VIPP2-TurboID proximity labeling on isolated membranes from H2O2-stressed Chlamydomonas reinhardtii, compared with mCherry-TurboID

VIPP2, a stress-induced paralog of the thylakoid biogenesis protein VIPP1, was fused to the biotin ligase TurboID and expressed in Chlamydomonas UVM4 cells. These cells and control lines expressing chloroplast-targeted mCherry-TurboID were treated with 2 mM H2O2 for 4 h. Membranes were then isolated, labeled in vitro with 500 µM biotin and ATP, and biotinylated proteins were purified on streptavidin.

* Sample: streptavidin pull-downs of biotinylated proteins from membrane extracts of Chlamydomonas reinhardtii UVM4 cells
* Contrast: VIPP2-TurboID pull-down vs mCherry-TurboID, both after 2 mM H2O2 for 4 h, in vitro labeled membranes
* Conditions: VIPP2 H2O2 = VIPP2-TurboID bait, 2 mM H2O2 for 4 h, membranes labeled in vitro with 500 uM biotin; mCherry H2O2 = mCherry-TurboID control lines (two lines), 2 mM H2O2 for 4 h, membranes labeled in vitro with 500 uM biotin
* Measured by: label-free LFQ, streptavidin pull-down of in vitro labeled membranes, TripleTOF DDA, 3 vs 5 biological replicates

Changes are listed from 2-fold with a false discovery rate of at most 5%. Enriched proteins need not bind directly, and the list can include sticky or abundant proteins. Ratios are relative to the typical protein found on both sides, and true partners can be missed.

Of 74 proteins compared, 4 were enriched.

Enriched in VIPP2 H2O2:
* CHLRE_05g247450v5 Rhodanese domain-containing protein  3.5-fold, 3/3 agree
* CHLRE_06g269050v5 NAD(P)-binding domain-containing protein  2.5-fold, 3/3 agree
* CHLRE_07g325736v5 Plastid lipid-associated protein/fibrillin conserved domain-containing protein  2.5-fold, 3/3 agree

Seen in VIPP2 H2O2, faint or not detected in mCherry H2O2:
* CHLRE_11g468050v5 Uncharacterized protein  3/3 replicates

The VIPP2 bait (CHLRE_11g468050) was detected in VIPP2 samples but not in the mCherry controls. Modestly enriched proteins include a rhodanese-domain protein, an NAD(P)-binding protein and a fibrillin-domain plastid lipid-associated protein.